## Proteome of the upper beak epithelium of late chicken embryos (1 to 250 of 1502)

The epithelial covering of the upper beak was peeled from the underlying tissue of chicken embryos at Hamburger-Hamilton stage 44, shortly before hatching. The beak epithelium cornifies to form the hard keratinous sheath of the beak. Its proteins were extracted under strongly denaturing conditions to solubilise cross-linked cornified material, then analysed by label-free mass spectrometry.

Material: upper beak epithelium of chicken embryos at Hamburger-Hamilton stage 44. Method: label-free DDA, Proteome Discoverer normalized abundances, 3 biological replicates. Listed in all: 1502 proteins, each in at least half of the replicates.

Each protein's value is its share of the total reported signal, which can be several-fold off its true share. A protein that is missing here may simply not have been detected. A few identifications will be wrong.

  XP_001233972.1, keratin, type I cytoskeletal 19: 130000 ppm
  XP_015155859.1, keratin, type II cytoskeletal 6B: 110000 ppm
  XP_046759873.1, keratin isoform X1: 71000 ppm
  XP_004948290.4, scale keratin: 38000 ppm
  XP_015155860.1, keratin, type II cytoskeletal 3-like: 26000 ppm
  CAG32376.1, hypothetical protein RCJMB04_23p16: 22000 ppm
  XP_046789406.1, keratin, type I cuticular Ha5 isoform X3: 21000 ppm
  XP_040549727.1, keratin, type II cytoskeletal 3-like: 21000 ppm
  XP_040546817.1, scale keratin-like: 17000 ppm
  NP_001280105.1, 14-3-3 protein sigma: 16000 ppm
  XP_015154025.2, keratin-associated protein 21-1-like isoform X3: 16000 ppm
  XP_046759907.1, claw keratin-like isoform X1: 15000 ppm
  XP_003641325.1, aldehyde dehydrogenase family 3 member B1: 15000 ppm
  XP_040508498.1, claw keratin-like: 15000 ppm
  BAU68259.1, type II alpha-keratin IIA: 14000 ppm
  XP_040546819.1, claw keratin-like: 11000 ppm
  GAPDH, Glyceraldehyde-3-phosphate dehydrogenase: 10000 ppm
  XP_046788727.1, scale keratin-like: 9800 ppm
  XP_040549732.1, keratin, type II cytoskeletal 4-like: 8700 ppm
  XP_040520366.1, desmoglein-1: 8500 ppm
  XP_046789388.1, junction plakoglobin isoform X1: 8100 ppm
  XP_046789407.1, keratin, type I cytoskeletal 42 isoform X1: 7400 ppm
  XP_004948301.1, claw keratin-like: 7000 ppm
  EEF2, Elongation factor 2: 6700 ppm
  XP_024998255.2, alpha-enolase isoform X1: 6600 ppm
  XP_040553093.1, prolyl endopeptidase isoform X1: 5700 ppm
  HBAD, Hemoglobin subunit alpha-D: 5600 ppm
  XP_040517238.1, lysozyme g: 5200 ppm
  LMNA, Lamin-A: 5100 ppm
  XP_046764677.1, histone H3-like: 5000 ppm
  XP_040546611.1, beta-keratin-related protein-like: 4700 ppm
  XP_046780568.1, pyruvate kinase PKM isoform X5: 4400 ppm
  NP_001159798.1, peptidyl-prolyl cis-trans isomerase A: 4400 ppm
  XP_040539157.1, periplakin: 4200 ppm
  EEF1A, Elongation factor 1-alpha 1: 4100 ppm
  1HBR, B Chain B, PROTEIN (HEMOGLOBIN D): 4000 ppm
  CTSD, Cathepsin D: 4000 ppm
  XP_015128103.2, keratin, type II cytoskeletal 8 isoform X1: 4000 ppm
  XP_024999369.2, methanethiol oxidase-like isoform X5: 3700 ppm
  AHA62424.1, epidermal differentiation protein: 3600 ppm
  XP_040529034.1, 60S acidic ribosomal protein P2: 3500 ppm
  KHSRP, Far upstream element-binding protein 2: 3500 ppm
  CKER1, Claw keratin: 2900 ppm
  XP_015143255.1, serpin A3-4-like isoform X1: 2900 ppm
  NP_001193425.1, fructose-bisphosphate aldolase C: 2900 ppm
  HSP90AA1, Heat shock protein HSP 90-alpha: 2900 ppm
  XP_040554683.1, albumin isoform X1: 2600 ppm
  XP_040521217.1, epiplakin: 2600 ppm
  O57535, Nucleoside diphosphate kinase: 2600 ppm
  1613168A, apolipoprotein AI: 2500 ppm
  XP_015143930.2, annexin A8: 2400 ppm
  RACK1, Small ribosomal subunit protein RACK1: 2400 ppm
  AUD54664.1, OVA, partial: 2300 ppm
  XP_024999253.2, protein S100-A14 isoform X1: 2300 ppm
  AUD54670.1, OVA, partial: 2200 ppm
  RPS4, Small ribosomal subunit protein eS4: 2200 ppm
  XP_001235182.3, keratin, type I cytoskeletal 13: 2200 ppm
  GJA1, Gap junction alpha-1 protein: 2200 ppm
  RPSA, Small ribosomal subunit protein uS2: 2200 ppm
  XP_040507916.1, digestive cysteine proteinase 1 isoform X1: 2000 ppm
  XP_015152172.1, protein-glutamine gamma-glutamyltransferase 6-like: 2000 ppm
  1304250A, lectin,beta galactoside binding: 1800 ppm
  RPLP0, Large ribosomal subunit protein uL10: 1800 ppm
  NP_001264093.1, small ribosomal subunit protein uS5: 1800 ppm
  XP_419240.3, plakophilin-1: 1800 ppm
  3DUI, A Chain A, Beta-galactoside-binding lectin: 1700 ppm
  XP_046757008.1, 60S ribosomal protein L6 isoform X1: 1700 ppm
  AAN18282.1, heat shock protein Hsp70: 1700 ppm
  NP_001075886.1, small ribosomal subunit protein eS1: 1700 ppm
  NP_001075166.2, calmodulin, striated muscle: 1600 ppm
  XP_040549730.1, keratin, type II cytoskeletal 7 isoform X1: 1600 ppm
  XP_046759830.1, trichohyalin isoform X4: 1600 ppm
  NP_001384163.1, elongation factor 1-gamma: 1500 ppm
  RPL7A, Large ribosomal subunit protein eL8: 1500 ppm
  RPL7, Large ribosomal subunit protein uL30: 1500 ppm
  AUD54617.1, OVA, partial: 1500 ppm
  EIF4A2, Eukaryotic initiation factor 4A-II: 1500 ppm
  XP_046788738.1, claw keratin-like: 1500 ppm
  NP_001239055.1, small ribosomal subunit protein eS8: 1500 ppm
  XP_040533158.1, cystathionine gamma-lyase: 1500 ppm
  XP_040528961.1, cytosolic phospholipase A2 epsilon-like isoform X1: 1500 ppm
  XP_046789151.1, keratin 17 isoform X1: 1400 ppm
  XP_015153861.2, beta-keratin-related protein-like: 1400 ppm, found in 2 of 3
  CAG31951.1, hypothetical protein RCJMB04_14e22: 1400 ppm
  DSTN, Destrin: 1400 ppm
  NP_001264657.1, large ribosomal subunit protein uL2: 1400 ppm
  XP_015154020.1, claw keratin-like: 1300 ppm
  XP_040508580.1, V-set and immunoglobulin domain-containing protein 8 isoform X2: 1300 ppm
  CAG32462.1, hypothetical protein RCJMB04_25p23: 1300 ppm
  S100A6, Protein S100-A6: 1300 ppm
  CA2, Carbonic anhydrase 2: 1300 ppm
  AAS49582.1, ribosomal protein L18, partial: 1200 ppm
  XP_040546820.1, claw keratin-like: 1200 ppm
  PGAM1, Phosphoglycerate mutase 1: 1200 ppm
  HSPA8, Heat shock cognate 71 kDa protein: 1200 ppm
  LDHA, L-lactate dehydrogenase A chain: 1200 ppm
  XP_046785852.1, clathrin heavy chain 1 isoform X1: 1200 ppm
  YWHAE, 14-3-3 protein epsilon: 1100 ppm
  EEF1B, Elongation factor 1-beta: 1100 ppm
  CAG31540.1, hypothetical protein RCJMB04_7l20: 1100 ppm
  XP_040539863.1, 40S ribosomal protein S15a isoform X1: 1100 ppm
  XP_414333.2, transketolase: 1100 ppm
  NP_001038098.2, apolipoprotein B precursor: 1000 ppm
  RPL13, Large ribosomal subunit protein eL13: 1000 ppm
  XP_040508504.1, protein S100-A9-like: 1000 ppm
  PRDX1, Peroxiredoxin-1: 1000 ppm
  AAF18987.1, ribosomal protein S6, partial: 1000 ppm
  XP_046762917.1, myosin-9 isoform X1: 1000 ppm
  XP_040547567.1, 60S ribosomal protein L10a isoform X1: 1000 ppm
  NP_990335.2, rab GDP dissociation inhibitor beta: 1000 ppm
  NP_001338364.1, epidermal differentiation protein containing cysteine histidine motifs 2: 990 ppm
  NP_001026004.1, small ribosomal subunit protein uS17: 980 ppm
  XP_046754932.1, 40S ribosomal protein S16: 970 ppm
  XP_046767645.1, 60S ribosomal protein L15 isoform X1: 950 ppm
  NP_001264608.1, large ribosomal subunit protein uL11: 950 ppm
  NP_996761.1, T-complex protein 1 subunit delta: 930 ppm
  XP_046769675.1, bifunctional glutamate/proline--tRNA ligase isoform X5: 920 ppm
  XP_046770494.1, 40S ribosomal protein S7: 910 ppm
  P4HB, Protein disulfide-isomerase: 910 ppm
  XP_015154960.2, puromycin-sensitive aminopeptidase: 910 ppm
  P02789, Ovotransferrin: 900 ppm
  XP_428853.5, keratin, type II cytoskeletal 80: 900 ppm
  XP_040547043.1, protein S100-A16: 890 ppm
  XP_040546288.1, 40S ribosomal protein S25: 890 ppm
  HSPA5, Endoplasmic reticulum chaperone BiP: 860 ppm
  RPL27, Large ribosomal subunit protein eL27: 860 ppm
  CAH65438.1, hypothetical protein RCJMB04_34p20: 850 ppm
  XP_040544353.1, adenosylhomocysteinase: 840 ppm
  RPS27A, Ubiquitin-ribosomal protein eS31 fusion protein: 840 ppm
  XP_015149270.1, 40S ribosomal protein S14 isoform X1: 830 ppm
  YWHAQ, 14-3-3 protein theta: 830 ppm
  XP_025010588.1, 60S ribosomal protein L26 isoform X1: 830 ppm
  NP_001382966.1, alpha-actinin-4: 820 ppm
  XP_040547769.1, keratin, type I cytoskeletal 23: 820 ppm
  XP_040503109.1, ganglioside GM2 activator: 820 ppm
  XP_040543200.1, 60S ribosomal protein L23a isoform X2: 800 ppm
  LGALSL, Galectin-related protein: 800 ppm
  XP_418775.3, 60S ribosomal protein L14: 790 ppm
  NP_001264853.1, scale keratin-like: 780 ppm
  XP_046777762.1, isocitrate dehydrogenase: 780 ppm
  XP_015155794.1, proliferation-associated protein 2G4 isoform X1: 760 ppm
  RPL5, Large ribosomal subunit protein uL18: 760 ppm
  XP_015154820.2, T-complex protein 1 subunit theta isoform X1: 750 ppm
  TPT1, Translationally-controlled tumor protein homolog: 740 ppm
  XP_046787640.1, carboxymethylenebutenolidase homolog: 740 ppm
  ACTC1, Actin, alpha cardiac muscle 1: 740 ppm
  1H6M, A Chain A, LYSOZYME C: 740 ppm
  AOP32373.1, annexin A2: 730 ppm
  3OJP, A Chain A, Lysozyme C: 730 ppm
  XP_040530791.1, eukaryotic translation initiation factor 3 subunit A: 720 ppm
  MDH1, Malate dehydrogenase, cytoplasmic: 710 ppm
  XP_046790161.1, nascent polypeptide-associated complex subunit alpha isoform X1: 710 ppm
  XP_015143281.1, cytoplasmic dynein 1 heavy chain 1: 710 ppm
  DBI, Acyl-CoA-binding protein: 700 ppm
  ATP5F1B, ATP synthase F(1) complex catalytic subunit beta, mitochondrial: 690 ppm
  XP_046767589.1, 14-3-3 protein zeta isoform X2: 690 ppm
  XP_040533878.1, D-3-phosphoglycerate dehydrogenase: 680 ppm
  CAH65110.1, hypothetical protein RCJMB04_3m3: 680 ppm
  XP_024999366.2, scale keratin-like: 680 ppm
  XP_015137020.2, programmed cell death 6-interacting protein isoform X2: 680 ppm
  XP_040549728.1, keratin, type II cytoskeletal 4-like isoform X1: 680 ppm
  XP_040549960.1, 40S ribosomal protein S26: 670 ppm
  CAH65123.1, hypothetical protein RCJMB04_3n20: 670 ppm
  NP_001244262.1, large ribosomal subunit protein uL6: 670 ppm
  RPS13, Small ribosomal subunit protein uS15: 660 ppm
  NP_001264684.1, large ribosomal subunit protein eL31: 660 ppm
  XP_040546833.1, T-complex protein 1 subunit gamma: 660 ppm
  PDIA3, Protein disulfide-isomerase A3: 650 ppm
  XP_040517130.1, 60S ribosomal protein L18a: 650 ppm
  NP_001006405.1, T-complex protein 1 subunit alpha: 650 ppm
  XP_025007473.2, prosaposin isoform X1: 640 ppm
  AAD03346.1, beta-H globin: 640 ppm
  CCT6, T-complex protein 1 subunit zeta: 630 ppm
  NP_001006303.1, 6-phosphogluconate dehydrogenase, decarboxylating: 630 ppm
  NP_001041541.2, vimentin: 630 ppm
  SERPINB14B, Ovalbumin-related protein Y: 630 ppm
  XP_040547161.1, glutathione S-transferase 2-like isoform X2: 620 ppm
  XP_046756950.1, eukaryotic translation initiation factor 3 subunit B: 620 ppm
  NP_001264592.1, large ribosomal subunit protein uL15: 610 ppm
  XP_001234816.4, cytosolic phospholipase A2 epsilon-like: 610 ppm
  NP_001308526.1, large ribosomal subunit protein eL24: 610 ppm
  NP_001185571.1, phosphatidylethanolamine-binding protein 1: 600 ppm
  MIF, Macrophage migration inhibitory factor: 600 ppm
  XP_046758728.1, dual specificity protein phosphatase 14: 600 ppm
  CAG32729.1, hypothetical protein RCJMB04_34b10: 580 ppm
  CCT7, T-complex protein 1 subunit eta: 580 ppm
  NP_001026100.1, large ribosomal subunit protein eL19: 570 ppm
  EIF2S3, Eukaryotic translation initiation factor 2 subunit 3: 560 ppm
  XP_040513099.1, kallikrein-14-like isoform X1: 560 ppm
  XP_428540.3, 40S ribosomal protein S20: 560 ppm
  PRDX6, Peroxiredoxin-6: 550 ppm
  BAE16338.1, ovotransferrin CC type: 540 ppm
  SOD1, Superoxide dismutase [Cu-Zn]: 540 ppm
  XP_015128734.1, macrophage-capping protein: 540 ppm
  RPL10, Large ribosomal subunit protein uL16: 540 ppm
  NP_001157867.1, eukaryotic translation initiation factor 3 subunit I: 530 ppm
  XP_046789968.1, perilipin-3: 530 ppm
  XP_001233393.1, 60S ribosomal protein L21 isoform X1: 530 ppm
  XP_004948278.1, protein S100-A9-like: 520 ppm
  XP_040536370.1, ras GTPase-activating-like protein IQGAP1: 520 ppm
  XP_418986.3, serpin B5: 520 ppm
  HBAA, Hemoglobin subunit alpha-A: 520 ppm
  BLMH, Bleomycin hydrolase: 520 ppm
  NP_001239184.1, large ribosomal subunit protein eL32: 510 ppm
  NP_001308528.1, large ribosomal subunit protein uL14: 510 ppm
  NP_001186554.1, carboxypeptidase M precursor: 510 ppm
  XP_040549017.1, calreticulin: 510 ppm
  XP_040508501.1, claw keratin-like: 500 ppm
  KRT19, Keratin, type I cytoskeletal 19: 500 ppm
  LMNB2, Lamin-B2: 490 ppm
  P09244, Tubulin beta-7 chain: 490 ppm
  RPL30, Large ribosomal subunit protein eL30: 480 ppm
  P02659, Apovitellenin-1: 480 ppm
  CAC40811.1, aldo-keto reductase: 480 ppm
  XP_040533380.1, uricase: 470 ppm
  XP_040511080.1, stress-induced-phosphoprotein 1 isoform X1: 470 ppm
  CAH65129.1, hypothetical protein RCJMB04_3o20: 470 ppm
  NPM1, Nucleophosmin: 470 ppm
  CAG31288.1, hypothetical protein RCJMB04_4l9: 460 ppm
  RPLP1, Large ribosomal subunit protein P1: 460 ppm
  CSNK1A1, Casein kinase I isoform alpha: 460 ppm
  NP_001383933.1, eukaryotic translation initiation factor 5A-1: 460 ppm
  XP_015135978.2, ferroxidase HEPHL1 isoform X1: 450 ppm
  XP_046787731.1, annexin A4: 450 ppm
  XP_424903.3, 40S ribosomal protein S23: 440 ppm
  XP_015134167.1, heterogeneous nuclear ribonucleoprotein H3 isoform X1: 440 ppm
  XP_046760952.1, poly(rC)-binding protein 2 isoform X1: 440 ppm
  XP_040546638.1, 40S ribosomal protein S27: 430 ppm
  NP_001292117.1, large ribosomal subunit protein uL5: 430 ppm
  XP_046754787.1, eukaryotic translation initiation factor 4 gamma 1 isoform X1: 430 ppm
  EIF2S1, Eukaryotic translation initiation factor 2 subunit 1: 430 ppm
  XP_040512959.1, neuroblast differentiation-associated protein AHNAK isoform X6: 420 ppm
  XP_040541019.1, heat shock protein beta-8: 420 ppm
  ABU24464.1, alpha 1-acid glycoprotein: 420 ppm
  XP_416493.5, cystatin-A: 420 ppm
  XP_015155902.1, 60S ribosomal protein L17 isoform X1: 420 ppm
  TPI1, Triosephosphate isomerase: 420 ppm
  KRT14, Keratin, type I cytoskeletal 14: 410 ppm
  NP_001264372.1, proteasome subunit alpha type-6: 410 ppm
  YWHAB, 14-3-3 protein beta/alpha: 400 ppm
  RAN, GTP-binding nuclear protein Ran: 400 ppm
  XP_040542954.1, thioredoxin domain-containing protein 17: 400 ppm
  XP_015144392.1, BAG family molecular chaperone regulator 3 isoform X1: 390 ppm
  XP_040538247.1, ras-related protein Rab-7a isoform X1: 390 ppm
  AUD54558.1, OVA, partial: 390 ppm
  CAG31168.1, hypothetical protein RCJMB04_2o24: 390 ppm
  CAG31772.1, hypothetical protein RCJMB04_10n18: 390 ppm
  XP_421624.1, eukaryotic translation initiation factor 3 subunit F: 380 ppm
  XP_040541063.1, SEC14-like protein 2 isoform X1: 370 ppm
  RPL36, Large ribosomal subunit protein eL36: 370 ppm

The top of the list is dominated by keratins, including alpha-keratins such as keratin 19 and keratin 6B-like forms and the avian scale- and claw-type keratins that make up the hard beak. Desmosomal and cornified-envelope components such as desmoglein-1, junction plakoglobin, periplakin and epiplakin, together with 14-3-3 sigma, mark a differentiating epidermis. Hemoglobin chains, albumin and apolipoprotein A-I point to some blood or underlying tissue carried over in the dissection.